# Aars1, Alanine--tRNA ligase, cytoplasmic in Rattus norvegicus

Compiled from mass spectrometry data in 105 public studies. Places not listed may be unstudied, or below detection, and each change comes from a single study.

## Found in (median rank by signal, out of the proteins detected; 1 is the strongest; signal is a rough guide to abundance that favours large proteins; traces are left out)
- oligodendrocyte precursor cells  rank 100 of 3400 (1 study)
- cardiomyocyte-neuron co-culture  rank 120 of 2500 (1 study)
- INS-1 cells  rank 170 of 5000 (1 study)
- cortical neurons  rank 140 of 3300 (2 studies, 110 to 170)
- neurointermediate lobe of pituitary  rank 270 of 7400 (2 studies, 200 to 340)
- lateral septum  rank 210 of 3800 (1 study)
- INS-1 832/13 cells  rank 200 of 3200 (1 study)
- cardiac fibroblasts  rank 200 of 2800 (1 study)
- medial prefrontal cortex  rank 260 of 4500 (1 study)
- trigeminal ganglion  rank 280 of 4800 (1 study)
- heart primordium  rank 410 of 7200 (1 study)
- NR8383 cells  rank 310 of 3700 (2 studies, 190 to 440)
- frontal cortex  rank 400 of 5800 (2 studies, 360 to 440)
- primitive heart tube  rank 470 of 7100 (1 study)
- RCS cells  rank 350 of 3400 (1 study)
- cardiomyocytes  rank 360 of 3500 (4 studies, 160 to 950)
- PC12 cells  rank 360 of 3600 (3 studies, 160 to 550)
- NR8383 macrophages  rank 220 of 1300 (1 study)
- cerebellar white matter  rank 440 of 4900 (1 study)
- hippocampus  rank 410 of 4200 (10 studies, middle half 240 to 510)
- astrocytes  rank 300 of 2200 (2 studies, 270 to 340)
- medial amygdala  rank 430 of 4500 (1 study)
- cerebellum molecular layer  rank 460 of 5100 (1 study)
- visual cortex  rank 310 of 1900 (1 study)
- spermatocytes  rank 480 of 4300 (1 study)
- spermatids  rank 470 of 4200 (1 study)
- nucleus accumbens  rank 560 of 5900 (2 studies, 180 to 940)
- Sertoli cells  rank 520 of 4400 (1 study)
- neocortex  rank 460 of 3300 (1 study)
- spinal dorsal horn  rank 350 of 1700 (1 study)
- spinal cord  rank 640 of 5500 (4 studies, 89 to 1300)
- cultured neuronal cells  rank 680 of 6300 (1 study)
- brain  rank 510 of 3200 (9 studies, middle half 430 to 570)
- thymus  rank 580 of 3800 (1 study)
- liver microtissues  rank 280 of 880 (1 study)
- liver  rank 520 of 3000 (14 studies, middle half 460 to 570)
- INS-1E cells  rank 850 of 6300 (2 studies, 370 to 1300)
- cerebral cortex  rank 710 of 3900 (1 study)
- bone marrow mesenchymal stromal cells  rank 980 of 7300 (1 study)
- C6 cells  rank 400 of 1100 (2 studies, 390 to 420)
- heart ventricle  rank 590 of 2100 (1 study)
- kidney  rank 830 of 4000 (6 studies, 760 to 1100)
- left atrium  rank 1000 of 5600 (1 study)
- testis  rank 750 of 3000 (4 studies, 710 to 960)
- cochlea  rank 630 of 2000 (1 study)
- right atrium  rank 1100 of 5700 (1 study)
- prostate  rank 900 of 3900 (1 study)
- ovary  rank 720 of 2400 (1 study)
- submandibular gland  rank 1000 of 4700 (1 study)
- spleen  rank 790 of 2600 (1 study)
- right ventricle  rank 1100 of 5300 (1 study)
- lung  rank 1100 of 5100 (3 studies, 910 to 1400)
- kidney tubules  rank 1200 of 5900 (1 study)
- left ventricle  rank 1200 of 5400 (1 study)
- skin  rank 460 of 780 (1 study)
- cerebrospinal fluid  rank 520 of 990 (1 study)
- urine  rank 720 of 1900 (1 study)
- primary hepatocytes  rank 780 of 2200 (1 study)
- plantaris muscle  rank 640 of 1100 (1 study)
- skeletal muscle  rank 970 of 2600 (2 studies, 800 to 1100)
- heart  rank 1300 of 4000 (11 studies, middle half 1200 to 1300)
- muscle  rank 810 of 1400 (1 study)
- glomerulus  rank 2000 of 6200 (1 study)
- atrial cardiomyocytes  rank 1800 of 4400 (1 study)
- heart left ventricle  rank 1600 of 3300 (4 studies, 500 to 1900)

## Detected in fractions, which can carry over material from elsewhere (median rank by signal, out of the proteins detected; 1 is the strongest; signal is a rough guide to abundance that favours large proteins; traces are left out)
- cultured neurons, membranes  rank 76 of 2300 (1 study)
- L6 myoblasts, membranes  rank 130 of 6200 (1 study)
- hippocampus, synaptoneurosomes  rank 280 of 3800 (1 study)
- PC12 cells, culture medium  rank 220 of 1900 (1 study)
- prefrontal cortex, cytosol  rank 200 of 1200 (2 studies, 190 to 200)
- frontal cortex, synaptosomes  rank 500 of 6700 (1 study)
- INS-1E cells, cytoplasm  rank 590 of 6800 (1 study)
- prefrontal cortex, non-synaptic mitochondria  rank 220 of 960 (1 study)
- NR8383 cells, culture medium  rank 200 of 780 (1 study)
- prefrontal cortex, synaptosomes  rank 520 of 1800 (1 study)
- cultured neuronal cells, culture medium  rank 850 of 2900 (1 study)

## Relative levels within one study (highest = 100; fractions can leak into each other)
- liver 100, brain 78, kidney 44, testis 43, down to heart 19
- fractions of INS-1E cells: cytoplasm 100, whole 29, nucleus 1, membranes 1

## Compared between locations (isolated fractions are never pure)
- femoral bone tissue of rats | defect callus with scaffold vs contralateral bone, diabetic rats, 21 days | 1.6-fold lower (n=4)
- Rattus norvegicus INS-1E cells | cytoplasm vs total lysate | 2.7-fold higher (n=3)
- Rattus norvegicus INS-1E cells | membrane fraction vs total lysate | 32-fold lower (n=3)
- Rattus norvegicus INS-1E cells | nucleus vs total lysate | 23-fold lower (n=3)
- Rattus norvegicus | tubules vs glomeruli, after ex vivo perifusion | 2.7-fold higher (n=3)
- Rattus norvegicus | lung vs kidney | 2.1-fold lower (n=4)
- Rattus norvegicus | skeletal muscle vs liver, both fresh frozen | 2.9-fold lower (n=4)
- Rattus norvegicus | skeletal muscle vs heart | 2-fold higher (n=8, technical repeats)
- Rattus norvegicus | testis vs liver, both fresh frozen | 1.8-fold lower (n=4)